Title: Mus musculus St14 (Suppressor of tumorigenicity 14 protein homolog)

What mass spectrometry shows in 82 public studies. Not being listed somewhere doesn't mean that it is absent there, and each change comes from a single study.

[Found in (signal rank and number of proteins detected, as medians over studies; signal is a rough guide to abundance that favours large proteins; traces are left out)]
colon epithelium (Mus musculus with Citrobacter rodentium)  rank 320 of 6300 (1 study)
feces (microbial community with Mus musculus)  rank 340 of 750 (1 study)
intestinal epithelial cells  rank 1100 of 7300 (1 study)
colon epithelial cells  rank 960 of 4700 (5 studies, 520 to 3000)
distal colon  rank 1200 of 6000 (1 study)
B cells  rank 1400 of 7500 (1 study)
ileum  rank 1300 of 6100 (1 study)
small intestine epithelium  rank 1100 of 4200 (2 studies, 890 to 1300)
proximal colon  rank 1400 of 5900 (1 study)
small intestine  rank 1600 of 6000 (2 studies, 1100 to 2100)
large intestine  rank 1800 of 7300 (1 study)
jejunum  rank 1600 of 5400 (3 studies, 910 to 1900)
intestine  rank 1700 of 6000 (4 studies, 570 to 3300)
saliva  rank 1200 of 2200 (1 study)
cecum  rank 1600 of 4200 (1 study)
immortalized bone marrow-derived macrophages  rank 1900 of 5100 (1 study)
pancreatic epithelial cells  rank 2000 of 5400 (1 study)
colon  rank 1700 of 3900 (7 studies, 1400 to 2000)
stomach  rank 2500 of 7700 (3 studies, 2400 to 4000)
colon (Mus musculus with Citrobacter rodentium)  rank 2000 of 4700 (1 study)
submandibular gland  rank 1800 of 3900 (1 study)
mIMCD3 cells  rank 2300 of 5400 (1 study)
gastric epithelial cells  rank 2200 of 4400 (1 study)
sublingual gland  rank 2000 of 3900 (1 study)
LM3 cells  rank 2500 of 5800 (1 study)
T-cell blasts  rank 2300 of 4100 (1 study)
blastocyst  rank 2600 of 5100 (2 studies, 1500 to 3700)
kidney medullary cells  rank 2800 of 4200 (1 study)
embryonic stem cells  rank 3700 of 7200 (1 study)
intestinal organoids  rank 3200 of 5300 (2 studies, 3000 to 3500)
kidney  rank 3700 of 6600 (13 studies, middle half 2400 to 4000)
microglia  rank 3800 of 7000 (1 study)
pancreatic cancer organoids  rank 3300 of 5100 (1 study)
kidney tubules  rank 3800 of 6600 (1 study)
pancreas  rank 4400 of 7400 (2 studies, 4200 to 4600)
pancreatic islets  rank 4900 of 8500 (2 studies, 4100 to 5800)
CD8+ T cells  rank 4900 of 7900 (1 study)
cultured microglia  rank 4700 of 7000 (1 study)
liver  rank 5800 of 11000 (1 study)
lung  rank 6000 of 9100 (2 studies, 5600 to 6400)
brain  rank 6600 of 11000 (1 study)

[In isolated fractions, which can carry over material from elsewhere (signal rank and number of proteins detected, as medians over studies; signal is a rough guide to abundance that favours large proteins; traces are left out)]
keratinocytes, culture medium  rank 44 of 330 (1 study)
embryonic stem cells, cell surface  rank 87 of 1000 (1 study)
TKE2 cells, extracellular vesicles  rank 160 of 1200 (1 study)
prostate organoids, culture medium  rank 80 of 310 (1 study)
intestine, integral membranes  rank 350 of 1900 (1 study)
M1 myeloid leukemia cells, cell surface  rank 280 of 990 (1 study)
T-cell blasts, T-cell immunological synaptosomes  rank 660 of 3300 (1 study)
T-cell blasts, exosomes  rank 930 of 3100 (1 study)

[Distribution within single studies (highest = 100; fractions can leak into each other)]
kidney 100, liver 37, brain 27
small intestine 100, large intestine 65, stomach 45, kidney 26, down to lung 14
fractions of 4T1 cells: small extracellular vesicles 100, motile vesicles 62, 2800 g pellet 29, large extracellular vesicles 26, down to blebbisomes 12

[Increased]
anti-CD40 (40 h) vs naive — B cells purified from lymph nodes of adult C57BL/6 mice — 1.8x (n=3)
anti-IgM (40 h) vs naive — B cells purified from lymph nodes of adult C57BL/6 mice — 2.6x (n=3)
anti-IgM + anti-CD40 (40 h) vs naive — B cells purified from lymph nodes of adult C57BL/6 mice — 2.3x (n=3)
blastocyst vs full-grown oocyte — blastocysts from C57BL/6J female x PWK/PhJ male mice, cultured in vitro from 8-cell embryos vs full-grown oocytes of C57BL/6J female mice — quantified only in Blastocyst (n=2)
CD3/CD28 stimulation for 48 h vs not stimulated, Foxk1 knockout — CD8+ T cells from wild-type mice — quantified only in KO 48 h (n=4)
wild-type C. rodentium-attached cells (6 dpi) vs uninfected — EpCAM+ colonic epithelial cells sorted from distal colon of C57BL/6 mice — 1.4x (n=3)
CRM12 C. rodentium-attached cells (6 dpi) vs uninfected — EpCAM+ colonic epithelial cells sorted from distal colon of C57BL/6 mice — 1.3x (n=3)
Beng50 vs untreated, wild-type cells — cultured mouse cells with wild-type ZNG1 — quantified only in WT Beng50 (n=4)
day 4 neutrophils vs day 0 progenitors, control cells — neutrophils differentiated from mouse Hoxb8 cells for 4 days vs mouse Hoxb8 cell-derived progenitors, before differentiation — 1.9x (n=3)
young plasma sEV injection vs PBS injection — kidney of 21-month-old male C57BL/6J mice — 1.6x (n=4)
30% caloric restriction vs ad libitum feeding, both with vehicle — kidney of adult male C57Bl6 mice — quantified only in restriction + vehicle (n=5)
sepsis-associated acute kidney injury vs sepsis without kidney injury, both 24 h after LPS — kidney of adult male C57BL/6 mice — 1.6x (n=6)
Pkd1nl/nl vs wild type — extracted fraction of kidneys from mice — 4.2x (n=4)
cerulein-induced acute pancreatitis vs sham — pancreas of mice — 1.8x (n=6)
DMXAA (4 h) vs DMSO — serum-free conditioned medium of mouse RAW264.7 macrophage cells — 1.7x (n=3)
hypoxia vs normoxia, wild type — murine T cells — 2.1x (n=4)

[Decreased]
LPS + IL-4 stimulation vs naive — primary B cells from mouse lymph nodes, activated in culture — 3.2x (n=3)
activated vs naive — primary B cells from mouse lymph nodes — 4.2x (n=3)
LPS and IL-4 (24 h) vs naive — CD19+ B cells sorted from lymph nodes of adult C57BL/6 mice — 2.2x (n=3)
TLR9 ligand added vs none, in wild-type B cells stimulated with anti-IgM and anti-CD40 — splenic CD23+ B cells from mice, purified and stimulated in vitro — 1.5x (n=4)
anti-CD40 + IL-4 (40 h) vs naive — B cells purified from lymph nodes of adult C57BL/6 mice — 1.6x (n=3)
anti-IgM + anti-CD40 + IL-4 (40 h) vs naive — B cells purified from lymph nodes of adult C57BL/6 mice — 2.3x (n=3)
Compound 27 Elovl1 inhibitor (5 days) vs vehicle — cytoplasmic fraction of bone marrow cells from INR leukemic mice co-cultured with bone marrow endothelial cells — 1.7x (n=3)
Compound 27 Elovl1 inhibitor (7 days) vs vehicle — membrane fraction of bone marrow cells from INR leukemic mice co-cultured with bone marrow endothelial cells — 2.1x (n=3)
48 h of epiblast-like cell induction vs untreated — mouse embryonic stem cells (E14TG2a) differentiated towards epiblast-like cells — 2.2x (n=4)
72 h of epiblast-like cell induction vs untreated — mouse embryonic stem cells (E14TG2a) differentiated towards epiblast-like cells — 2.6x (n=4)
Slc6a6 (TauT) knockout vs wild type — Lin-negative leukemia stem cells sorted from spleens of leukemic mice — 2.7x (n=5)
CDAHFD vs regular chow — liver of mice — 1.6x (n=6)
LPS vs untreated, in ROSA control knockout cells — RAW264.7-Dox-Cas9 mouse macrophage cells with Cas9 induced by doxycycline — 1.8x (n=3)
imiquimod with vehicle gel vs vehicle gel only — back skin of adult mice — 2x (n=6)

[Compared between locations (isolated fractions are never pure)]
MoVes vs large EVs — extracellular vesicles from mouse 4T1 breast cancer cells — 2.1x higher (n=3)
kidney vs brain — Mus musculus — 3.6x higher (n=2)
epithelial cell-enriched fraction vs whole jejunum tissue — Mus musculus — 1.9x higher (n=9)
TIS vs parental cell lysate — Mus musculus T-cell blasts — 9.3x higher (n=3)
exosomes vs parental cell lysate — Mus musculus T-cell blasts — 9.3x higher (n=3)
TIS vs parental cell lysate — Mus musculus T-cell blasts — 40x higher (n=3)
exosomes vs parental cell lysate — Mus musculus T-cell blasts — 29x higher (n=3)

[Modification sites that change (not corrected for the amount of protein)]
S13 phosphorylation (P56677): 4OHT induction of cRAF-ErT2 (2 h) vs non-induced, both with DMSO — Erk1-knockout, Erk2-null mouse embryonic stem cells expressing analogue-sensitive Erk2 Q103A and inducible cRAF-ErT2 — 1.5x higher (n=3)